# CTHT_0034390 (Uncharacterized protein) in Chaetomium thermophilum [G0S669]

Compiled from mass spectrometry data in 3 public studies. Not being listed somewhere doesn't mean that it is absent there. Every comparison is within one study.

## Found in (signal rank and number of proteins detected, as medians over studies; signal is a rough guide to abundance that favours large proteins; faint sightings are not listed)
cultured cells [#530 of 5000 (1 study)]
mycelium [#840 of 3700 (1 study)]

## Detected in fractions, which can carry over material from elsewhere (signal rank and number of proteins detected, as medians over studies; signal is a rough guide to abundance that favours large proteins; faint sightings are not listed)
cultured cells, high-molecular-weight SEC fractions [#390 of 3000 (1 study)]